## Mus musculus Crispld2 Cysteine-rich secretory protein LCCL domain-containing 2

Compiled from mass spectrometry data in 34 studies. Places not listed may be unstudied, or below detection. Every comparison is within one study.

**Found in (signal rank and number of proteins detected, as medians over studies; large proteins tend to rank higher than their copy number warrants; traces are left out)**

* bone marrow neutrophils  #520 of 3700 (4 studies, 420 to 660)
* thoracic aorta  #1200 of 7900 (1 study)
* blood myeloid cells  #1400 of 6000 (1 study)
* calvaria  #1300 of 4600 (1 study)
* saliva  #1200 of 2700 (1 study)
* synovial fluid  #1100 of 2000 (1 study)
* pelvis  #2100 of 6100 (1 study)
* lung neutrophils  #1700 of 4000 (2 studies, 1300 to 2200)
* tendon  #1600 of 3000 (2 studies, 780 to 2400)
* forearm bone  #2400 of 6400 (1 study)
* femur  #2500 of 6200 (1 study)
* bone marrow  #2600 of 6200 (3 studies, 1100 to 5000)
* lung  #3200 of 7000 (5 studies, 3000 to 4800)
* sciatic nerve  #3700 of 7200 (3 studies, 3000 to 4800)
* pericytes  #3300 of 5000 (1 study)
* stomach  #5200 of 7700 (1 study)

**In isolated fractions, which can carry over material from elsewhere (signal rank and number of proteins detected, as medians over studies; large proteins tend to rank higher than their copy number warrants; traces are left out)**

* tail tendon, soluble fraction  #510 of 2600 (1 study)
* bone marrow neutrophils, neutrophil extracellular traps (Mus musculus with SFTS virus)  #910 of 4200 (1 study)
* bone marrow neutrophils, neutrophil extracellular traps  #1400 of 4600 (1 study)

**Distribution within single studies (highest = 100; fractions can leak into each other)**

* bone marrow 100, lung 87, subcutaneous white adipose tissue 45, gonadal adipose tissue 35, down to stomach 27

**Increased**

* DSS colitis day 10 vs healthy, in decellularized extracellular matrix of colon from mice: 2.6x (n=5)
* cerulein-induced acute pancreatitis vs sham, in pancreas of mice: 1.9x (n=6)
* imiquimod with vehicle gel vs vehicle gel only, in back skin of adult mice: 2.3x (n=6)
* smooth muscle-specific LRP1 knockout vs wild type, in superior mesenteric artery of 14-week-old mice: 5.5x (n=4)
* IL-1β and IL-23 (psoriatic) vs IL-7 alone (homeostatic), in in vitro-expanded IL-17-producing γδ T cells from mouse lymph nodes: 3.1x (n=12)

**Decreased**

* pexidartinib (PLX3397) microglia depletion vs untreated control, in cerebrospinal fluid of 3-month-old C57BL/6J mice: 1.9x (n=9)
* 450 mOsm/l medium vs 350 mOsm/l control, both at 37 °C, in quiescent primary lung fibroblasts from mice, grown to confluence in culture: 1.5x (n=2)
* 32 °C vs 37 °C, both in 350 mOsm/l medium, in quiescent primary lung fibroblasts from mice, grown to confluence in culture: 1.9x (n=2)
* spared nerve injury vs sham surgery, 14 days after, in sciatic nerve of 4-week-old male mice: 1.9x (n=6)
* zileuton vs vehicle gel, both with imiquimod, in back skin of adult mice: 1.6x (n=6)
* cligosiban vs vehicle gel, both with imiquimod, in back skin of adult mice: 1.7x (n=6)
* anti-IL-17RA antibody vs vehicle gel, both with imiquimod, in back skin of adult mice: 1.8x (n=6)

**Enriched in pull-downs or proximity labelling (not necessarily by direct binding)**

* LysoTag lysosome IP vs mock IP, wild-type VPS35, in anti-HA pull-downs from immortalized mouse embryonic fibroblasts: quantified only in WT lysosome IP (n=6)